**Homo sapiens E3 ubiquitin-protein ligase RNFT1 (RNFT1)**

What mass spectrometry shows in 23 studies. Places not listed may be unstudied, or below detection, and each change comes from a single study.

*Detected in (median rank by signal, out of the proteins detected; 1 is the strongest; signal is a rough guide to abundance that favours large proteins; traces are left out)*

- induced hepatocytes  no. 4000 of 5900 (1 study)
- HEK293 cells  no. 5600 of 11000 (1 study)
- jejunal enteroids  no. 4600 of 6700 (1 study)
- MDA-MB-468 cells  no. 6400 of 11000 (1 study)
- HepG2 cells  no. 5800 of 8300 (2 studies, 5600 to 5900)

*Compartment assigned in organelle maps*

- Golgi apparatus, including endosome and lysosome (UniProt gives endoplasmic reticulum)  MCF7 cells, NCI-H322 cells
- golgi apparatus (UniProt gives endoplasmic reticulum)  HEK293 cells, SGBS adipocytes

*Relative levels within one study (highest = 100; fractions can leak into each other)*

- HCC1187 cells 100, LCC2 cells 75, MCF7 cells 74, HCC1937 cells 65, down to HCC1569 cells 48

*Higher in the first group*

- primary human CD4 T cells | 1000 U interferon-beta vs vehicle at time point 7 | quantified only in 1000U t7 (n=4)
- human DLD-1 colorectal cancer cells | WEHI-092 (10 µM, 6 h) vs DMSO | 2.1× (n=5)
- human DLD-1 colorectal adenocarcinoma cells | WEHI-092 (6 h) vs DMSO | 2.1× (n=5)
- induced hepatocytes differentiated from human iPSCs in culture vs human induced pluripotent stem cells | induced hepatocytes vs iPSCs, both control | 1.7× (n=5)
- H9 human embryonic stem cells differentiating into induced neurons by NGN2 induction | day 1 vs day 0 of neuronal differentiation | 2.3× (n=2)
- H9 human embryonic stem cells differentiating into induced neurons by NGN2 induction | day 2 vs day 0 of neuronal differentiation | 2.6× (n=2)
- H9 human embryonic stem cells differentiating into induced neurons by NGN2 induction | day 4 vs day 0 of neuronal differentiation | 2.9× (n=2)
- H9 human embryonic stem cells differentiating into induced neurons by NGN2 induction | day 6 vs day 0 of neuronal differentiation | 3.1× (n=2); this study has 3 more such comparisons
- human induced pluripotent stem cells differentiated into keratinocytes in culture | day 17 of differentiation vs day 0 | 2.2× (n=5)
- human LX2 hepatic stellate cells | A-83-01 vs no inhibitor, both with TGFb | 1.6× (n=3)
- human LX2 hepatic stellate cells | 25% cell-free amniotic fluid vs none, both with TGFb | 1.9× (n=3)
- PMA-differentiated human THP-1 macrophages vs human THP-1 cells | PMA-differentiated M0 macrophages vs undifferentiated THP-1 monocytes | 1.8× (n=3)

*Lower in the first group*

- human HCT-116 colon cancer cells | CB039 (24 h) vs DMSO | 1.6× (n=4)
- human HCT116 cells with auxin-inducible degron-tagged UPF1 | auxin-induced UPF1 depletion (15 h) vs DMSO | 1.5× (n=5)
- human HCT116 cells with auxin-inducible degron-tagged UPF1 | auxin-induced UPF1 depletion (18 h) vs DMSO | 2.5× (n=5)
- human HEK293 wild-type cells | hypoxia (1% O2, 1 week) vs normoxia (21% O2) | 2× (n=3)
- human MCF7 breast cancer cells | long-term estrogen-deprived (LTED) cells in their own estrogen-free medium vs parental cells in normal medium | 2× (n=3)
- human MCF7 breast cancer cells | tamoxifen-resistant (TAMR) cells with 4-hydroxytamoxifen vs parental cells in normal medium | quantified only in parental (n=3)
- in vitro differentiated human SGBS adipocytes | 10 µM TBBPA vs DMSO (8 days) | 2.2× (n=4)

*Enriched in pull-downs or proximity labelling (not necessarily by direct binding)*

- streptavidin pull-downs from human cells with doxycycline-induced NRAS Q61R expression after 14 days of senescence induction | 673A-MA probe pull-down vs DMSO no-probe control | quantified only in 673A-MA probe (n=4)

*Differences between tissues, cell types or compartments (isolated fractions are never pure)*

- Homo sapiens A549 cells | late vs early endosomes, infected without amphotericin B | 2.6× lower (n=3)
- Homo sapiens CD4+ T cells | membrane/organelle fraction vs cytosol, resting cells | 2.6× higher (n=3)